# Caenorhabditis elegans egl-21, Carboxypeptidase E

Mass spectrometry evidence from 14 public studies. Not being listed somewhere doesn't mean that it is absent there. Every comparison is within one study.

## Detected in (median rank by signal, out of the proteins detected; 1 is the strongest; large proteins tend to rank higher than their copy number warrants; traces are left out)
dauer larva	no. 1500 of 3100 (1 study)
whole organism	no. 2500 of 4800 (4 studies, 2500 to 3200)
whole animal	no. 2800 of 5200 (2 studies, 2500 to 3100)
L4 larva	no. 3000 of 6000 (1 study)
young adult	no. 2800 of 4900 (1 study)
whole body	no. 3600 of 5200 (4 studies, 3200 to 3700)

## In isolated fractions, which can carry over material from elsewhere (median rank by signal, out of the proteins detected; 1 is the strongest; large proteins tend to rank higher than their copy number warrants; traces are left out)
whole-animal lysate, soluble fraction	no. 1200 of 4000 (1 study)

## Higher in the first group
soluble fraction of lysate from non-synchronized hsp-17 deletion Caenorhabditis elegans heated at 37 °C; added Sip1 vs no added chaperone: 1.5× (n=4)
whole adult Caenorhabditis elegans worms fed E. coli HT115; adult day 12 vs adult day 2, both control RNAi: 2.4× (n=5)
whole wild-type Caenorhabditis elegans worms grown on E. coli; metformin (100 mM) vs untreated, in wild-type worms: 1.5× (n=3)

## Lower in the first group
whole daf-2(e1370) mutant Caenorhabditis elegans larvae; L3 larvae (exiting dauer) vs dauer larvae: 5.1× (n=3)